# Stxbp1 (Syntaxin-binding protein 1) in Rattus norvegicus

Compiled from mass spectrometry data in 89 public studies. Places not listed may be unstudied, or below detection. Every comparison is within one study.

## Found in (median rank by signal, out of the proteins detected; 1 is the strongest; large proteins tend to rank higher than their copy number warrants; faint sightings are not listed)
  medial amygdala [rank 17 of 4500 (1 study)]
  lateral septum [rank 17 of 3800 (1 study)]
  cerebellum molecular layer [rank 20 of 5100 (1 study)]
  medial prefrontal cortex [rank 22 of 4500 (1 study)]
  neocortex [rank 21 of 3300 (1 study)]
  nucleus accumbens [rank 34 of 5900 (2 studies, 19 to 48)]
  brain [rank 29 of 3200 (9 studies, middle half 23 to 38)]
  frontal cortex [rank 39 of 5800 (2 studies, 29 to 49)]
  cerebral cortex [rank 33 of 3900 (1 study)]
  spinal dorsal horn [rank 26 of 1700 (1 study)]
  neurointermediate lobe of pituitary [rank 60 of 7400 (2 studies, 56 to 65)]
  cerebellar white matter [rank 50 of 4900 (1 study)]
  hippocampus [rank 46 of 4000 (11 studies, middle half 30 to 56)]
  visual cortex [rank 34 of 1900 (1 study)]
  cortical neurons [rank 58 of 3300 (2 studies, 55 to 60)]
  spinal cord [rank 150 of 5500 (4 studies, 57 to 200)]
  retina [rank 52 of 520 (2 studies, 38 to 65)]
  INS-1E cells [rank 190 of 6300 (2 studies, 160 to 220)]
  trigeminal ganglion [rank 230 of 4800 (1 study)]
  ependymal cells [rank 120 of 1100 (1 study)]
  INS-1 cells [rank 310 of 5000 (1 study)]
  cultured neuronal cells [rank 530 of 6300 (1 study)]
  cochlea [rank 360 of 2000 (1 study)]
  INS-1 832/13 cells [rank 490 of 3200 (1 study)]
  muscle [rank 380 of 1400 (1 study)]
  RCS cells [rank 900 of 3400 (1 study)]
  left atrium [rank 1200 of 5600 (1 study)]
  right atrium [rank 1200 of 5700 (1 study)]
  glomerulus [rank 1300 of 6200 (1 study)]
  PC12 cells [rank 1100 of 3600 (3 studies, 560 to 1700)]
  C6 cells [rank 670 of 1300 (1 study)]
  NR8383 cells [rank 1200 of 3700 (2 studies, 870 to 1400)]
  left ventricle [rank 1800 of 5400 (1 study)]
  lung [rank 2200 of 7600 (2 studies, 2200 to 2300)]
  right ventricle [rank 1900 of 5300 (1 study)]
  thymus [rank 1600 of 3800 (1 study)]
  heart primordium [rank 2300 of 7200 (1 study)]
  prostate [rank 1800 of 3900 (1 study)]
  spermatocytes [rank 1900 of 4300 (1 study)]
  cardiomyocytes [rank 2000 of 4700 (2 studies, 1300 to 2700)]
  atrial cardiomyocytes [rank 2000 of 4400 (1 study)]
  bone marrow mesenchymal stromal cells [rank 2600 of 7300 (1 study)]
  spermatids [rank 2000 of 4200 (1 study)]
  heart left ventricle [rank 2000 of 3900 (1 study)]
  primitive heart tube [rank 2800 of 7100 (1 study)]
  heart [rank 2300 of 4400 (7 studies, 500 to 3000)]
  kidney tubules [rank 2700 of 5900 (1 study)]
  Sertoli cells [rank 2500 of 4400 (1 study)]
  oligodendrocyte precursor cells [rank 2300 of 3400 (1 study)]
  submandibular gland [rank 3100 of 4700 (1 study)]
  kidney [rank 4100 of 7300 (3 studies, 1400 to 4500)]
  testis [rank 3700 of 5600 (1 study)]

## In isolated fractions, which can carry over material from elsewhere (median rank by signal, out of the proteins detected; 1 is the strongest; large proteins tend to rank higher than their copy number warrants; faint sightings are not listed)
  hippocampus, synaptosomes [rank 10 of 2100 (1 study)]
  hippocampus, synaptoneurosomes [rank 14 of 3800 (1 study)]
  frontal cortex, synaptosomes [rank 20 of 6700 (1 study)]
  prefrontal cortex, synaptosomes [rank 11 of 1800 (1 study)]
  cultured neurons, membranes [rank 13 of 2300 (1 study)]
  striatum, membranes [rank 21 of 2400 (1 study)]
  prefrontal cortex, non-synaptic mitochondria [rank 19 of 960 (1 study)]
  prefrontal cortex, cytosol [rank 24 of 1200 (2 studies, 24 to 25)]
  prefrontal cortex, synaptosol [rank 31 of 850 (1 study)]
  INS-1E cells, membranes [rank 100 of 9300 (1 study)]
  brain, synaptic vesicles [rank 90 of 2300 (2 studies)]
  INS-1E cells, nucleus [rank 250 of 9300 (1 study)]
  cultured neuronal cells, culture medium [rank 250 of 2900 (1 study)]
  PC12 cells, culture medium [rank 190 of 1600 (2 studies, 180 to 200)]
  forebrain, nucleus [rank 200 of 850 (1 study)]
  INS-1E cells, cytoplasm [rank 960 of 6800 (1 study)]
  L6 myoblasts, membranes [rank 1600 of 6200 (1 study)]

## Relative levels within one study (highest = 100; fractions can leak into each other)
  left atrium 100, right atrium 96, left ventricle 53, right ventricle 46
  brain 100, lung 1, skeletal muscle 1, testis 1, down to kidney 1
  lung 100, testis 45, skeletal muscle 36, kidney 35
  fractions of INS-1E cells: membranes 100, nucleus 89, whole 53, cytoplasm 15

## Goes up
  angiotumoroid (tumor cells plus microvascular fragments) vs microvascular fragment spheroid [angiotumoroids of primary rat breast tumor cells co-cultured with adipose-derived microvascular fragments in low-attachment culture vs spheroids of rat adipose-derived microvascular fragments grown in low-attachment culture]: 2-fold (n=4)
  3 days of differentiation vs undifferentiated myoblasts [membrane-enriched fraction of rat L6 myoblast cell line differentiated into myotubes]: 1.4-fold (n=3)
  7-day myotubes vs undifferentiated myoblasts [membrane-enriched fraction of rat L6 myoblast cell line differentiated into myotubes]: 1.6-fold (n=3)

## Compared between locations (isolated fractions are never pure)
  brain vs liver [Rattus norvegicus]: quantified only in brain (n=3)
  cytoplasm vs total lysate [Rattus norvegicus INS-1E cells]: 4.6-fold lower (n=3)
  membrane fraction vs total lysate [Rattus norvegicus INS-1E cells]: 1.6-fold higher (n=3)
  nucleus vs total lysate [Rattus norvegicus INS-1E cells]: 1.5-fold higher (n=3)
  tubules vs glomeruli, after ex vivo perifusion [Rattus norvegicus]: 3.9-fold lower (n=3)
  left atrium vs left ventricle [heart tissue of rats]: 1.9-fold higher (n=3)
  liver vs brain [Rattus norvegicus]: 170-fold lower (n=8, technical repeats)
  lung vs kidney [Rattus norvegicus]: 2.7-fold higher (n=4)
  right atrium vs right ventricle [heart tissue of rats]: 2-fold higher (n=3)